Mus musculus Regulator of microtubule dynamics protein 2 (Rmdn2)

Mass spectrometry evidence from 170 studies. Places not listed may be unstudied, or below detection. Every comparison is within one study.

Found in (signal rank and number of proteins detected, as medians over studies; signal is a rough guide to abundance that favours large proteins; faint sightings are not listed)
• gonadal white adipocytes [no. 680 of 7600 (1 study)]
• Y1 cells [no. 620 of 3400 (1 study)]
• alveolar type 2 cells [no. 710 of 3700 (1 study)]
• primary hepatocytes [no. 930 of 4900 (2 studies, 750 to 1100)]
• hepatocytes [no. 1100 of 5300 (4 studies, 470 to 1500)]
• liver [no. 1200 of 4900 (82 studies, middle half 960 to 1500)]
• IMG microglial cells [no. 1700 of 8300 (1 study)]
• type II pneumocytes [no. 810 of 1600 (1 study)]
• ovary [no. 1700 of 6900 (2 studies, 890 to 2600)]
• lung [no. 1800 of 5700 (16 studies, middle half 1400 to 2300)]
• gastric epithelial cells [no. 1700 of 4400 (1 study)]
• testis [no. 2100 of 5900 (7 studies, 1300 to 6100)]
• muscle [no. 1600 of 3500 (1 study)]
• sperm [no. 1900 of 4600 (2 studies, 1600 to 2100)]
• granulosa cells [no. 1700 of 3200 (1 study)]
• brain endothelial cells [no. 2700 of 6400 (2 studies, 1900 to 3600)]
• brown adipose tissue [no. 2900 of 6300 (2 studies, 1700 to 4200)]
• B16-F10 cells [no. 3300 of 7400 (1 study)]
• kidney [no. 3400 of 7700 (4 studies, 2800 to 5000)]
• gonadal adipose tissue [no. 3500 of 6400 (1 study)]
• liver-recruited macrophages [no. 3000 of 4600 (1 study)]
• Hepa 1-6 cells [no. 3500 of 6100 (2 studies, 2400 to 4600)]
• heart [no. 3100 of 4800 (3 studies, 2100 to 4300)]
• subcutaneous white adipose tissue [no. 3600 of 6100 (3 studies, 2500 to 5100)]
• subcutaneous adipose tissue [no. 4400 of 8700 (1 study)]
• stomach [no. 4100 of 7400 (2 studies, 3300 to 4900)]
• left atrium [no. 3500 of 5300 (2 studies, 3300 to 3700)]
• right atrium [no. 3600 of 5500 (2 studies, 3400 to 3800)]
• right ventricle [no. 3400 of 4900 (1 study)]
• visceral adipose tissue [no. 4500 of 8700 (1 study)]
• intestinal epithelial cells [no. 4100 of 7300 (1 study)]
• embryonic fibroblasts [no. 4400 of 7800 (2 studies, 4200 to 4600)]
• bone marrow-derived macrophages [no. 4000 of 6300 (2 studies, 3800 to 4100)]
• astrocytes [no. 4000 of 6200 (1 study)]
• thoracic aorta [no. 4500 of 7900 (1 study)]
• colon [no. 3900 of 6000 (2 studies, 1800 to 6000)]
• hepatoma cells [no. 4700 of 8600 (1 study)]
• kidney tubules [no. 4200 of 6600 (1 study)]
• mini-oocytes [no. 4100 of 6000 (1 study)]
• dorsal root ganglion [no. 5000 of 8800 (2 studies, 4800 to 5300)]
• C2C12 cells [no. 4600 of 7200 (1 study)]
• cerebellum [no. 4500 of 6700 (2 studies, 4400 to 4700)]
• glomeruli [no. 5500 of 9700 (1 study)]
• spinal cord [no. 4800 of 6900 (1 study)]
• lung fibroblasts [no. 4900 of 7100 (1 study)]
• podocytes [no. 5100 of 7400 (1 study)]
• brain [no. 5500 of 8500 (4 studies, 4200 to 6600)]
• cerebral cortex [no. 5600 of 8600 (1 study)]
• CD8+ T cells [no. 5300 of 7700 (1 study)]
• thalamus [no. 5700 of 8800 (1 study)]
• pancreatic islets [no. 5600 of 8500 (2 studies, 5400 to 5800)]
• striatum [no. 5600 of 8300 (2 studies, 5300 to 5800)]
• blood progenitor cells [no. 5700 of 8300 (1 study)]

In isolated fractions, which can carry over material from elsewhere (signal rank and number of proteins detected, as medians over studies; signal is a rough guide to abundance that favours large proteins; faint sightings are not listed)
• lung, integral membranes [no. 280 of 2200 (1 study)]
• liver, nuclear extract [no. 720 of 6500 (1 study)]
• primary hepatocytes, insoluble fraction [no. 420 of 2200 (1 study)]
• liver, mitochondria [no. 400 of 1600 (3 studies, 310 to 490)]
• liver, cytoplasm [no. 1000 of 6600 (1 study)]
• liver, membranes [no. 700 of 2400 (1 study)]
• C2C12 cells, nucleus [no. 1200 of 5800 (1 study)]
• lung, nuclear extract [no. 1700 of 7400 (1 study)]

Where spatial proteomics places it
• mitochondrion (UniProt gives membrane and cytoplasm) [liver]

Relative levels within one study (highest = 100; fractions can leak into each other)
• liver 100, brain 15, kidney 13
• liver 100, kidney 16, brain 15
• lung 100, liver 93, stomach 37, subcutaneous white adipose tissue 28, down to large intestine 12

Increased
• membrane fraction of bone marrow cells from INR leukemic mice co-cultured with bone marrow endothelial cells | Compound 27 Elovl1 inhibitor (7 days) vs vehicle | 1.8-fold (n=3)
• brain of C57BL/6J mice | 4 weeks vs 1 week of age | 2.3-fold (n=9)
• kidney of C57BL/6J mice | 4 weeks vs 1 week of age | 1.8-fold (n=10)
• liver of male C57BL/6 mice | NPLC0393 vs no NPLC0393, both with CCl4 | 1.3-fold (n=3)
• liver of C57BL/6J mice | 4 weeks vs 1 week of age | 2.8-fold (n=10)
• CD11b-positive microglia isolated from cerebrum of mice | APP NL-G-F knock-in vs wild type, 12 months old | 6.5-fold (n=3)
• primary hepatocytes isolated from liver of adult male C57BL/6NTac mice and 2D-cultured vs liver of adult male C57BL/6NTac mice | 24 h 2D culture of primary hepatocytes vs whole liver | 4.4-fold (n=8)
• subcutaneous white adipose tissue of male C57BL/6J mice | cold (5 °C) vs thermoneutral (30 °C), 3 weeks | 1.6-fold (n=5)
• testis of 11-month-old male mice | human aromatase overexpression (AROM+) vs wild type | 1.6-fold (n=3)
• testis of six-week-old male C57 mice | NHWD870 (4 mg/kg, 3 weeks) vs untreated | 1.4-fold (n=3)

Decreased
• EpCAM+ colonic epithelial cells sorted from distal colon of C57BL/6 mice | wild-type C. rodentium-attached cells (6 dpi) vs uninfected | 1.8-fold (n=3)
• EpCAM+ colonic epithelial cells sorted from distal colon of C57BL/6 mice | CRM12 C. rodentium-attached cells (6 dpi) vs uninfected | 1.7-fold (n=3)
• medium conditioned for 24 h by gonadal white adipose tissue adipocytes from high-fat-diet-fed mice | medium from Atg7 knockout adipocytes vs medium from wild type adipocytes, both on high-fat diet | 1.8-fold (n=4)
• mouse Hepa1-6 hepatoma cells | 6-AN/Cys@ZIF-8 (24 h) vs untreated | 1.7-fold (n=4)
• intestinal epithelial cells isolated from the colon of mice | wild-type Citrobacter rodentium infection vs uninfected | 1.4-fold (n=2)
• liver of C57BL/6N-background mice | Apc/Smad4 intestinal cancer cachexia vs wild-type littermates, females | 1.6-fold (n=2)
• liver of C57BL/6N-background mice | Apc/Smad4 intestinal cancer cachexia vs wild-type littermates, males | 1.6-fold (n=2)
• liver of BALB/c nude mice | SEKI melanoma xenograft cachexia vs tumour-free controls, females | 1.4-fold (n=2)
• liver of BALB/c nude mice | SEKI melanoma xenograft cachexia vs tumour-free controls, males | 1.3-fold (n=2)
• liver of male C57BL/6 mice | CCl4 vs olive oil control | 1.5-fold (n=3)
• livers of adult female mice after 24 h fasting | hepatocyte Tsc1 knockout with RagA GTP vs wild type | 1.9-fold (n=4)
• liver of mice | liver-specific Lonp1 knockout vs wild type | 2-fold (n=3)
• lung tissue of mice | bleomycin-induced fibrosis at day 28 vs healthy day 0 | 1.5-fold (n=4)
• lung tissue of mice | bleomycin vs saline, in Vcan heterozygous mice | 2.6-fold (n=3)
• lung of adult C57BL/6J mice | bleomycin (21 days) vs PBS, in wild type | 1.5-fold (n=3)

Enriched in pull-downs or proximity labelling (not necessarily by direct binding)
• pull-downs with avidin beads from mouse liver lysate | RACK2 pull-down vs beads without RACK2 | 9.4-fold (n=2)
• pull-downs with avidin beads from mouse liver lysate | RACK2 pull-down vs beads without RACK2, both with 10 uM KIKIC peptide | 6.2-fold (n=2)

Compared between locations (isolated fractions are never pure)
• Mus musculus nuclear extract | kidney vs liver, ZT4 | 23-fold lower (n=3)
• Mus musculus nuclear extract | kidney vs liver, ZT7 | 15-fold lower (n=3)
• Mus musculus nuclear extract | kidney vs liver, ZT10 | 14-fold lower (n=3)
• hepatocytes sorted by CD73 and E-cadherin from mouse liver | lobule layer 8 vs lobule layer 1 | 6.5-fold lower (n=5)
• Mus musculus | liver vs brain | 6.8-fold higher (n=2)
• Mus musculus | liver vs brain | 6.4-fold higher (n=2)
• Mus musculus nuclear extract | lung vs liver, ZT7 | 2.1-fold lower (n=3)
• Mus musculus nuclear extract | lung vs liver, ZT10 | 3.2-fold lower (n=3)
• heart tissue of mice | right atrium vs right ventricle | 2.4-fold higher (n=3)

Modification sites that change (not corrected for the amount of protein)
• S121 phosphorylation (Q8BSE0): liver of mice | long-acting glucagon analogue vs vehicle, wild type on high-fat diet | 3.3-fold higher (n=4)
• S51 phosphorylation (Q8BSE0): mouse 3T3-L1 adipocytes differentiated in culture | dexamethasone vs untreated, both insulin-stimulated | 3-fold higher (n=4)
• S51 phosphorylation (Q8BSE0): mouse 3T3-L1 adipocytes differentiated in culture | antimycin A vs untreated, both insulin-stimulated | 3.3-fold higher (n=4)
• S51 phosphorylation (Q8BSE0): mouse 3T3-L1 adipocytes differentiated in culture | dexamethasone vs untreated, both unstimulated | 2.6-fold higher (n=4)
• S51 phosphorylation (Q8BSE0): mouse 3T3-L1 adipocytes differentiated in culture | antimycin A vs untreated, both unstimulated | 2.3-fold higher (n=4)
• S51 phosphorylation (Q8BSE0): liver of mice | long-acting glucagon analogue vs vehicle, chow diet | 4.4-fold higher (n=4)
• S51 phosphorylation (Q8BSE0): liver of mice | long-acting glucagon analogue vs vehicle, wild type on high-fat diet | 3.5-fold higher (n=4)